**VIT_16s0050g02450 (UBA domain-containing protein), Vitis vinifera**

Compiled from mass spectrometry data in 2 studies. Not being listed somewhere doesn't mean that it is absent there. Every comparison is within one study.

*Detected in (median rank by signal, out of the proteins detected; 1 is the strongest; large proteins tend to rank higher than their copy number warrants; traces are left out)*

leaf petiole (Vitis vinifera with Grapevine red blotch virus): #1400 of 4000 (1 study)
leaf petiole: #1400 of 3900 (1 study)

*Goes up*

veraison vs pre-veraison [berry mesocarp of Niagara Rosada grapevine]: 3.8× (n=3)
post-veraison vs pre-veraison [berry mesocarp of Niagara Rosada grapevine]: 4.6× (n=3)